Title: Whole-tissue proteome of lumbar dorsal root ganglia from adult wild-type mice [1-314 of 7861]

Lumbar L3 to L5 dorsal root ganglia were dissected from adult wild-type mice, rinsed in cold PBS and analysed as whole tissue. Dorsal root ganglia hold the cell bodies of primary sensory neurons. These neurons are surrounded by satellite glia, myelinating Schwann cells, immune cells and connective tissue.

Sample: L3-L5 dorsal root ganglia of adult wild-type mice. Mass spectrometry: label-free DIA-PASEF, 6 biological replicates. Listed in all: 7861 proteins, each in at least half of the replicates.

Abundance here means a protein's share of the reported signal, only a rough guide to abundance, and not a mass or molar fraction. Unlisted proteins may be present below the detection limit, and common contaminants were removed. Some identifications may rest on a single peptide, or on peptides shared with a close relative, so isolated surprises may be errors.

1. Ina/Nefl/Nefm [0.7%]
2. Mpz [0.68%]
3. H3-3a/H3-5/H3c1/… [0.64%]
4. Nefl [0.58%]
5. H2ac21 [0.56%]
6. Slc25a31/Slc25a4/Slc25a5 [0.52%]
7. H2bc12/H2bc14/H2bc7 [0.5%]
8. Vim [0.5%]
9. Mbp [0.49%]
10. Tuba1a [0.48%]
11. Hsp90ab1 [0.48%]
12. Des/Ina/Nefh/… [0.47%]
13. H2bc21 [0.46%]
14. H4c1 [0.46%]
15. Actb/Actg1 [0.46%]
16. Eef1a1/Eef1a2 [0.45%]
17. Nefm [0.45%]
18. Nefh [0.41%]
19. Hspa8 [0.39%]
20. Actbl2 [0.37%]
21. Hsp90aa1/Hsp90ab1 [0.37%]
22. Rps27a [0.34%]
23. Sfn/Ywhab/Ywhae/… [0.33%]
24. Tubb5 [0.33%]
25. Ywhag [0.33%]
26. Tubb1/Tubb2a/Tubb2b/… [0.32%]
27. H1-1/H1-2/H1-3/… [0.32%]
28. Hspa2/Hspa8 [0.32%]
29. Tubb2a/Tubb2b/Tubb3/… [0.31%]
30. Uchl1 [0.3%]
31. Atp5f1a [0.29%]
32. H1-2/H1-3/H1-4 [0.29%]
33. Fabp7 [0.28%]
34. Pkm [0.28%]
35. Anxa2 [0.28%]
36. Ppia [0.28%]
37. Prx [0.27%]
38. Tubb4b [0.27%]
39. Ywhaz [0.27%]
40. Anxa5 [0.27%]
41. Ckb [0.27%]
42. Aldoa [0.26%]
43. Atp5f1b [0.26%]
44. Pdia3 [0.26%]
45. Gapdh [0.25%]
46. Slc25a3 [0.25%]
47. Ldhb [0.25%]
48. Slc25a4/Slc25a5 [0.25%]
49. Tubb4a/Tubb4b [0.25%]
50. Tubb3/Tubb4a/Tubb4b/… [0.24%]
51. Calm1/Calm2/Calm3 [0.23%]
52. Eno1/Eno2/Eno3 [0.23%]
53. Dpysl2 [0.23%]
54. Rpl23a [0.23%]
55. Tuba4a [0.22%]
56. Prph/Vim [0.22%]
57. Rps25 [0.22%]
58. H1-0 [0.22%]
59. Mdh1 [0.21%]
60. Tppp3 [0.21%]
61. Txn [0.21%]
62. Pklr/Pkm [0.21%]
63. H1-4 [0.21%]
64. Hspa5 [0.2%]
65. Crmp1/Dpysl2/Dpysl3 [0.2%]
66. Atp1b1 [0.2%]
67. Mdh2 [0.2%]
68. Hnrnpa2b1 [0.2%]
69. Epdr1 [0.2%]
70. Eef1a2 [0.19%]
71. Cnp [0.19%]
72. Atp1a1 [0.19%]
73. Eef1g [0.18%]
74. Rps3 [0.18%]
75. Sncg [0.17%]
76. Rps8 [0.17%]
77. Ctsd [0.17%]
78. Rpl31 [0.17%]
79. Atp5mg [0.17%]
80. Dcn [0.17%]
81. Tkt [0.16%]
82. Ldha [0.16%]
83. Sod1 [0.16%]
84. Lgals1 [0.16%]
85. Got2 [0.16%]
86. Atp1a2/Atp1a3 [0.16%]
87. Ywhah [0.16%]
88. Rpl27 [0.16%]
89. Cd9 [0.16%]
90. Rps3a [0.16%]
91. Hsp90b1 [0.16%]
92. Arf2 [0.15%]
93. Rps20 [0.15%]
94. Ywhae [0.15%]
95. Vcp [0.15%]
96. Pebp1 [0.15%]
97. Cog4 [0.15%]
98. Rpl22 [0.15%]
99. Col1a1 [0.15%]
100. Pygb [0.14%]
101. Hnrnpa3 [0.14%]
102. Col1a2 [0.14%]
103. Pvalb [0.14%]
104. Eef1b [0.14%]
105. Map1b [0.14%]
106. Arhgdia [0.14%]
107. Tnnc2 [0.14%]
108. Tpi1 [0.14%]
109. Rpl23 [0.14%]
110. Slc25a5 [0.14%]
111. Rpsa [0.14%]
112. Lum [0.14%]
113. Dbi [0.14%]
114. Rpl5 [0.13%]
115. Rpl10a [0.13%]
116. Rplp2 [0.13%]
117. Cs [0.13%]
118. Col6a1 [0.13%]
119. Rab15 [0.13%]
120. H1-5 [0.13%]
121. Tf [0.13%]
122. Pura [0.13%]
123. Rps6 [0.13%]
124. Tuba8 [0.13%]
125. Rps14 [0.13%]
126. Rps18 [0.13%]
127. Sncb/Sncg [0.13%]
128. Pdhb [0.13%]
129. Ogn [0.13%]
130. Atp5f1d [0.13%]
131. Ndrg1 [0.12%]
132. Rpl6 [0.12%]
133. Rps13 [0.12%]
134. Rpl26 [0.12%]
135. Cltc [0.12%]
136. Vdac1 [0.12%]
137. Prdx1 [0.12%]
138. Rplp0 [0.12%]
139. Nid1 [0.12%]
140. Fkbp1a [0.12%]
141. Calr [0.12%]
142. Nme1/Nme2 [0.12%]
143. S100a6 [0.12%]
144. Cox6c [0.12%]
145. Pdha1 [0.12%]
146. Canx [0.12%]
147. Lamc1 [0.11%]
148. Prdx2 [0.11%]
149. Gsn [0.11%]
150. Rps16 [0.11%]
151. Rpl27a [0.11%]
152. Camk2a/Camk2b/Camk2d/… [0.11%]
153. Epb41l2 [0.11%]
154. Cavin1 [0.11%]
155. Rps2 [0.11%]
156. Plp1 [0.11%]
157. Dpysl3 [0.11%]
158. Aco2 [0.11%]
159. Rps11 [0.11%]
160. Ctsb [0.11%]
161. Rpl13 [0.11%]
162. Rps9 [0.11%]
163. Hnrnpu [0.11%]
164. Lmna [0.11%]
165. Rpl8 [0.11%]
166. Rpl14 [0.11%]
167. Pmp2 [0.11%]
168. Rpl4 [0.1%]
169. Rpl11 [0.1%]
170. Rps26 [0.1%]
171. Ywhab/Ywhag [0.1%]
172. Ywhaq [0.1%]
173. Eif4a1/Eif4a2 [0.1%]
174. Atp1a3 [0.1%]
175. Glul [0.1%]
176. Mtco2 [0.1%]
177. Rtn3 [0.1%]
178. Sptan1 [0.1%]
179. Esd [0.1%]
180. Ptma [0.1%]
181. Hspb1 [0.1%]
182. Pgk1 [0.099%]
183. Rack1 [0.099%]
184. Hspd1 [0.099%]
185. Rps19 [0.098%]
186. Myl6/Myl6b [0.097%]
187. Rps4x [0.097%]
188. Uqcrc2 [0.097%]
189. Cfl1 [0.096%]
190. Col4a2 [0.096%]
191. Anxa6 [0.095%]
192. Capzb [0.093%]
193. Hint1 [0.093%]
194. Eef2 [0.093%]
195. Gdi1/Gdi2 [0.093%]
196. Hnrnpa1 [0.092%]
197. Fkbp2 [0.091%]
198. H2bc14 [0.091%, seen in 4 of 6]
199. Rpl9 [0.09%]
200. Ran [0.09%]
201. Rpl7a [0.089%]
202. Dlat [0.089%]
203. Uba1 [0.088%]
204. Col6a2 [0.088%]
205. Taldo1 [0.087%]
206. Rpl35 [0.086%]
207. Gpi [0.086%]
208. Rpl3 [0.086%]
209. Prelp [0.086%]
210. Ppib [0.085%]
211. Hnrnpk [0.085%]
212. Rpl7 [0.085%]
213. Lamb2 [0.084%]
214. Uqcrc1 [0.084%]
215. Ckmt1 [0.084%]
216. Dld [0.084%]
217. Uggt1 [0.083%]
218. Cox4i1 [0.083%]
219. Acta1 [0.083%]
220. Eef1d [0.083%]
221. Sptbn1 [0.083%]
222. Fus [0.082%]
223. Rpl17 [0.082%]
224. Plec [0.082%]
225. Cyb5r3 [0.08%]
226. Pfn2 [0.08%]
227. Pfn1 [0.08%]
228. Acot7 [0.08%]
229. Map3k19 [0.08%]
230. Eno2 [0.08%]
231. Immt [0.08%]
232. Myef2 [0.079%]
233. Rps5 [0.079%]
234. Acaa2 [0.079%]
235. Col28a1 [0.079%]
236. Rhoa/Rhoc [0.079%]
237. Hnrnpd [0.078%]
238. Rap1a/Rap1b [0.078%]
239. Atp5pb [0.078%]
240. Nudt13 [0.078%, seen in 4 of 6]
241. Capg [0.077%]
242. Cend1 [0.077%]
243. Rps15a [0.077%]
244. Septin2 [0.077%]
245. Lrrc59 [0.077%]
246. Idh3a [0.077%]
247. Atp5f1c [0.077%]
248. Vwa5a [0.077%]
249. Acat1 [0.077%]
250. Hspe1 [0.077%]
251. Hspg2 [0.076%]
252. Vdac2 [0.076%]
253. Nup85 [0.076%]
254. Cycs [0.076%]
255. Msn [0.076%]
256. Naca [0.076%]
257. Tpm1/Tpm2/Tpm3 [0.076%]
258. Serpina1a/Serpina1c [0.075%]
259. Glud1 [0.075%]
260. H2az1/H2az2 [0.075%]
261. Ahcy [0.074%]
262. Macroh2a1/Macroh2a2 [0.074%]
263. Rpl24 [0.074%]
264. Rpl12 [0.074%]
265. Rps7 [0.074%]
266. Lama2 [0.072%]
267. Atp5po [0.072%]
268. Hnrnph1/Hnrnph2 [0.072%]
269. Pgam1 [0.072%]
270. Tbcb [0.071%]
271. Apoa1 [0.071%]
272. Rplp1 [0.071%]
273. Cct3 [0.071%]
274. Gnb1 [0.071%]
275. Cct8 [0.07%]
276. Cct4 [0.07%]
277. Bcas1 [0.07%]
278. Stip1 [0.069%]
279. Rpl21 [0.068%]
280. Rps23 [0.068%]
281. Rpl19 [0.068%]
282. Rps28 [0.068%]
283. Aldh2 [0.068%]
284. Rpl30 [0.067%]
285. P4hb [0.067%]
286. Dync1h1 [0.067%]
287. Rpl13a [0.066%]
288. Cav1 [0.066%]
289. Rpl28 [0.066%]
290. Fasn [0.066%]
291. Vat1 [0.066%]
292. St13 [0.065%]
293. Hadhb [0.065%]
294. Park7 [0.065%]
295. Marcks [0.065%]
296. Vars1 [0.064%]
297. Etfa [0.064%]
298. Fkbp3 [0.064%]
299. Rpl34 [0.064%]
300. Hk1 [0.064%]
301. Atp5mf [0.064%]
302. Ndufa8 [0.063%]
303. Lcp1/Pls3 [0.063%]
304. Avil [0.063%]
305. Cryab [0.063%]
306. Sh3bgrl3 [0.062%]
307. Pacs1 [0.062%]
308. Atp2a2 [0.062%]
309. Gnai2 [0.061%]
310. Mcpt4 [0.061%]
311. Map4 [0.061%]
312. Cct2 [0.061%]
313. Glo1 [0.06%]
314. Psma1 [0.06%]

Neurofilament subunits and Uchl1 reflect the neurons. Peripheral myelin proteins (Mpz, Mbp, Prx) come from Schwann cells, and the satellite glial marker Fabp7 is also prominent.